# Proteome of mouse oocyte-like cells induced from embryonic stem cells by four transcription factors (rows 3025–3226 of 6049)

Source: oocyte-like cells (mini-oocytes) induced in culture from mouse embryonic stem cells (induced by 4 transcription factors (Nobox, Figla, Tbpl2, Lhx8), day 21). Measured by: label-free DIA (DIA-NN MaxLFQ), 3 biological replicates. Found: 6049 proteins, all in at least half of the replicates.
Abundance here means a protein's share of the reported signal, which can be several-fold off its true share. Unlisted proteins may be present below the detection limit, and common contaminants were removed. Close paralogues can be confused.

  Pcyox1l [Q8C7K6]	18 ppm
  Nt5c3b [A0A0R4J146]	18 ppm
  Mcu [Q3UMR5]	18 ppm
  Fhl1 [P97447]	18 ppm
  Pdlim7 [Q3TJD7]	18 ppm
  Spag1 [Q80ZX8]	18 ppm
  Wdr6 [Q99ME2]	18 ppm
  Man2c1 [Q91W89]	18 ppm
  Arhgef1 [Q61210]	18 ppm
  Mettl26 [Q9DCS2]	18 ppm
  Armc10 [Q9D0L7]	18 ppm
  Dennd1a [Q8K382]	18 ppm
  Coro1b [Q9WUM3]	18 ppm
  Trnt1 [Q8K1J6]	18 ppm
  Trappc1 [B1ASW6]	18 ppm
  Cdc40 [Q9DC48]	17 ppm
  Haus1 [Q8BHX1]	17 ppm
  Dek [Q7TNV0]	17 ppm
  Cenpq [Q9CPQ5]	17 ppm
  Gtf3c5 [Q8R2T8]	17 ppm
  Wdr47 [Q8CGF6]	17 ppm
  Smc3 [Q9CW03]	17 ppm
  Fbxw17 [Q8CFE8]	17 ppm
  Setdb1 [O88974]	17 ppm
  Hccs [P53702]	17 ppm
  Pycr2 [Q922Q4]	17 ppm
  Sfxn1 [Q99JR1]	17 ppm
  Crip2 [Q9DCT8]	17 ppm
  Dcxr [Q91X52]	17 ppm
  Capzb [P47757]	17 ppm
  Crtap [Q9CYD3]	17 ppm
  Crabp1 [P62965]	17 ppm
  Trappc12 [Q8K2L8]	17 ppm
  Atp11a [P98197]	17 ppm
  Celf2 [S4R1S7]	17 ppm
  Vps36 [Q91XD6]	17 ppm
  Faap100 [A2ACJ2]	17 ppm
  Atg4a [Q8C9S8]	17 ppm
  Arsb [P50429]	17 ppm
  Triobp [Q99KW3]	17 ppm
  Rap2b [P61226]	17 ppm
  Hectd4 [E9Q2E4]	17 ppm
  Pcyt2 [Q922E4]	17 ppm
  Ect2 [Q07139]	17 ppm
  Atp2b4 [E9Q828]	17 ppm
  M6pr [P24668]	17 ppm
  Hmbox1 [Q8BJA3]	17 ppm
  Ambra1 [A2AH22]	17 ppm
  Cast [P51125]	17 ppm
  Dipk2a [Q3USZ8]	17 ppm
  Arid1b [E9Q4N7]	17 ppm
  Col6a5 [A6H584]	17 ppm
  Gphn [Q8BUV3]	17 ppm
  Ppil3 [Q9D6L8]	17 ppm
  Pten [O08586]	17 ppm
  Adss1 [P28650]	17 ppm
  Mios [Q8VE19]	17 ppm
  Fem1b [Q9Z2G0]	17 ppm
  Med16 [Q6PGF3]	17 ppm
  Zc3h11a [Q6NZF1]	17 ppm
  Suox [Q8R086]	17 ppm
  Ipo4 [Q8VI75]	17 ppm
  Steep1 [Q8VDP2]	17 ppm
  Pstpip1 [P97814]	17 ppm
  Fbxl2 [Q8BH16]	17 ppm
  Rpusd2 [Q149F1]	17 ppm
  Med24 [Q99K74]	17 ppm
  Ripk1 [Q60855]	17 ppm
  Cpa1 [Q7TPZ8]	17 ppm
  Kdm3b [Q6ZPY7]	17 ppm
  Rprd1b [Q9CSU0]	17 ppm
  Chd7 [A2AJK6]	17 ppm
  Gamt [O35969]	17 ppm
  Senp2 [Q91ZX6]	17 ppm
  Mix23 [Q8R3Q6]	17 ppm
  Dbi [P31786]	17 ppm
  Wdr3 [Q8BHB4]	17 ppm
  Clip4 [Q8CI96]	17 ppm
  Lemd2 [Q6DVA0]	16 ppm
  Vps13d [B1ART1]	16 ppm
  Rspo2 [Q8BFU0]	16 ppm
  Gtf2b [P62915]	16 ppm
  Hsd17b12 [O70503]	16 ppm
  Nfyc [P70353]	16 ppm
  Lpin3 [Q99PI4]	16 ppm
  Fxr2 [A0A991EKZ2]	16 ppm
  Bloc1s5 [Q8R015]	16 ppm
  Svil [E9Q3Z5]	16 ppm
  Slc30a1 [Q60738]	16 ppm
  Asb6 [Q91ZU1]	16 ppm
  Nisch [Q80TM9]	16 ppm
  Abhd10 [Q6PE15]	16 ppm
  Itpr1 [P11881]	16 ppm
  Sec61g [G3UWH0]	16 ppm
  Otud6b [Q8K2H2]	16 ppm
  Uggt2 [E9Q4X2]	16 ppm
  Glb1l2 [Q3UPY5]	16 ppm
  Heatr5a [Q5PRF0]	16 ppm
  Tmem245 [D3YWD3]	16 ppm
  Nup188 [Q6ZQH8]	16 ppm
  Bacc1 [Q9DCT6]	16 ppm
  Luc7l2 [Q7TNC4]	16 ppm
  Srcap [A0A087WNL7]	16 ppm
  Faim [Q9WUD8]	16 ppm
  Tagln2 [Q9WVA4]	16 ppm
  Mad1l1 [Q9WTX8]	16 ppm
  Tcp11l2 [Q8K1H7]	16 ppm
  Dstyk [A0A087WP69]	16 ppm
  Coq6 [Q8R1S0]	16 ppm
  Exoc3 [Q6KAR6]	16 ppm
  Ntpcr [Q9CQA9]	16 ppm
  Rsbn1l [D3Z0K6]	16 ppm
  Dmap1 [Q9JI44]	16 ppm
  Srek1 [Q8BZX4]	16 ppm
  Hlcs [A0A2I3BPG4]	16 ppm
  Tmf1 [B9EKI3]	16 ppm
  Gins4 [Q99LZ3]	16 ppm
  Vps33a [Q9D2N9]	16 ppm
  Tada3 [Q8R0L9]	16 ppm
  Slc16a1 [P53986]	16 ppm
  Nol8 [Q3UHX0]	16 ppm
  Snx11 [Q91WL6]	16 ppm
  Tbc1d8 [Q9Z1A9]	16 ppm
  Tmem63b [Q3TWI9]	16 ppm
  Rabl6 [Q5U3K5]	16 ppm
  Gnpda1 [O88958]	16 ppm
  Vps41 [Q5KU39]	16 ppm
  Chp1 [P61022]	16 ppm
  Mrpl22 [Q8BU88]	16 ppm
  Cwf19l2 [Q8BG79]	16 ppm
  Acss2 [Q9QXG4]	16 ppm
  Osbp2 [Q5QNQ6]	16 ppm
  Asah1 [Q9WV54]	16 ppm
  Afap1 [Q80YS6]	16 ppm
  Flcn [Q8QZS3]	16 ppm
  Hdhd5 [Q91WM2]	16 ppm
  Glo1 [Q9CPU0]	16 ppm
  Tyms [P07607]	16 ppm
  Gpat3 [Q8C0N2]	16 ppm
  Tcp11l1 [Q8BTG3]	16 ppm
  Prorsd1 [Q9D820]	16 ppm
  Gpx4 [O70325]	16 ppm
  Slc35b2 [Q91ZN5]	16 ppm
  Abhd4 [Q8VD66]	16 ppm
  Pop1 [Q8K205]	16 ppm
  Tmem165 [P52875]	16 ppm
  Psmb7 [P70195]	16 ppm
  Krr1 [Q8BGA5]	16 ppm
  Gm49486 [E9QAC6]	16 ppm
  Tradd [Q3U0V2]	16 ppm
  Abcb7 [Q61102]	16 ppm
  Card19 [Q9D1I2]	16 ppm
  Gfm2 [Q8R2Q4]	16 ppm
  Samd1 [D3YXK1]	15 ppm
  Plekha5 [E9Q6H8]	15 ppm
  Trim32 [Q8CH72]	15 ppm
  Dlst [Q9D2G2]	15 ppm
  Cpsf6 [Q6NVF9]	15 ppm
  Fbxw18 [Q3TSA9]	15 ppm
  Nt5m [Q8VCE6]	15 ppm
  Sun1 [Q9D666]	15 ppm
  Arhgef18 [Q6P9R4]	15 ppm
  Dnajb9 [Q9QYI6]	15 ppm
  Ddb2 [Q99J79]	15 ppm
  Parn [Q8VDG3]	15 ppm
  Qtrt2 [B8ZXI1]	15 ppm
  Gtf2e2 [Q9D902]	15 ppm
  Enah [E9QKR1]	15 ppm
  Capza1 [Q5RKN9]	15 ppm
  Cep131 [Q62036]	15 ppm
  Tulp3 [O88413]	15 ppm
  Myh7b [A2AQP0]	15 ppm
  Atp6v1d [P57746]	15 ppm
  Nipbl [Q6KCD5]	15 ppm
  Cbr3 [Q8K354]	15 ppm
  Gle1 [Q8R322]	15 ppm
  Psme4 [Q5SSW2]	15 ppm
  Fam193a [M0QWZ1]	15 ppm
  Akr1e2 [Q9DCT1]	15 ppm
  Nanp [Q9CPT3]	15 ppm
  Prxl2a [Q9CYH2]	15 ppm
  Pepd [Q11136]	15 ppm
  Tex10 [Q3URQ0]	15 ppm
  Phka2 [Q8BWJ3]	15 ppm
  Dip2c [B2RQ71]	15 ppm
  Rnf40 [Q3U319]	15 ppm
  Rpp30 [O88796]	15 ppm
  Ogfod2 [Q9CQ04]	15 ppm
  Tiam1 [Q60610]	15 ppm
  Prpf38a [Q4FK66]	15 ppm
  Ift56 [Q8BS45]	15 ppm
  Becn1 [O88597]	15 ppm
  Cyp4f13 [Q99N19]	15 ppm
  Capn7 [Q9R1S8]	15 ppm
  Thoc1 [Q8R3N6]	15 ppm
  Uros [P51163]	15 ppm
  Lrrc28 [Q3TX51]	15 ppm
  Ddx51 [Q6P9R1]	15 ppm
  Sema4d [O09126]	15 ppm
  Rpp14 [J3QMX0]	15 ppm
  Ftsj3 [Q9DBE9]	15 ppm
  Creb1 [Q01147]	15 ppm